# T-complex protein 1 subunit beta (RHTO_05896) in Rhodotorula toruloides

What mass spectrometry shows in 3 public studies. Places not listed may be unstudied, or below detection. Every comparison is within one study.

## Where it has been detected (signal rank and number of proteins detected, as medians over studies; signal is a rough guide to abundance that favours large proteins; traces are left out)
cultured cells — no. 280 of 2800 (3 studies, 220 to 300)

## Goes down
120 h stationary phase vs 48 h exponential phase — Rhodotorula toruloides cells grown on xylose in batch bioreactors — 2x (n=3)
168 h late stationary phase vs 48 h exponential phase — Rhodotorula toruloides cells grown on xylose in batch bioreactors — 1.9x (n=3)